## Poll, DNA polymerase lambda, Mus musculus

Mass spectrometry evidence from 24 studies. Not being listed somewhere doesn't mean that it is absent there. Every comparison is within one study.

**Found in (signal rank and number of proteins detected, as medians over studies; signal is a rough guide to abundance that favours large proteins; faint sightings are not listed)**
hematopoietic progenitor cells [rank 2700 of 6600 (1 study)]
retina [rank 3100 of 7500 (2 studies)]
blood progenitor cells [rank 3600 of 8300 (1 study)]
NIH-3T3 cells [rank 2800 of 4900 (1 study)]
microglia [rank 4100 of 7400 (3 studies, 2300 to 4800)]
CD8+ T cells [rank 4100 of 7400 (2 studies, 3000 to 5300)]
preosteoclasts [rank 3700 of 5600 (1 study)]
B cells [rank 3900 of 6000 (1 study)]
CD4+ T cells [rank 4500 of 7400 (3 studies, 3000 to 5100)]
brain [rank 4300 of 6600 (1 study)]
pancreas [rank 5000 of 7900 (1 study)]
spinal cord macrophages [rank 5800 of 8400 (1 study)]

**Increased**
primary B cells from mouse lymph nodes, activated in culture | rapamycin vs no rapamycin, both with anti-IgM + anti-CD40 + IL-4 | 6.2× (n=3)
sorted male germ cells from mouse testis | early pachytene vs zygotene spermatocytes | 3.4× (n=3)

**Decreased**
primary B cells from mouse lymph nodes, activated in culture | LPS + IL-4 stimulation vs naive | 3.6× (n=3)
primary B cells from mouse lymph nodes | activated vs naive | 3.1× (n=3)
CD19+ B cells sorted from lymph nodes of adult C57BL/6 mice | LPS and IL-4 (24 h) vs naive | 4.8× (n=3)
B cells purified from lymph nodes of adult C57BL/6 mice | anti-CD40 (40 h) vs naive | 5× (n=3)
B cells purified from lymph nodes of adult C57BL/6 mice | anti-CD40 + IL-4 (40 h) vs naive | 26× (n=3)
B cells purified from lymph nodes of adult C57BL/6 mice | anti-IgM + anti-CD40 + IL-4 (40 h) vs naive | quantified only in naive (n=3)
B cells purified from lymph nodes of adult C57BL/6 mice | anti-IgM + IL-4 (40 h) vs naive | 65× (n=3)
cytoplasmic fraction of bone marrow cells from INR leukemic mice co-cultured with bone marrow endothelial cells | Compound 27 Elovl1 inhibitor (5 days) vs vehicle | 1.7× (n=3)
CD8+ T cells from wild-type mice | CD3/CD28 stimulation for 48 h vs not stimulated, Foxk1 knockout | 2.9× (n=4)
mouse oocytes and preimplantation embryos | late 1-cell embryo vs MII oocyte | quantified only in MII oocyte (n=3)
Lin-negative leukemia stem cells sorted from spleens of leukemic mice | Slc6a6 (TauT) knockout vs wild type | 2.3× (n=5)
quiescent primary lung fibroblasts from mice, grown to confluence in culture | 450 mOsm/l medium vs 350 mOsm/l control, both at 37 °C | 1.6× (n=2)
cultured primary mouse mast cells | IL-4 and IL-33 vs untreated | 1.8× (n=4)

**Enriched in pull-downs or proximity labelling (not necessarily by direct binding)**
nucleic acid affinity pull-downs from lysates of mouse RAW 264.7 macrophages | RNA:ISD hybrid vs single-stranded ISD DNA | quantified only in RNA:DNA hybrid (n=4)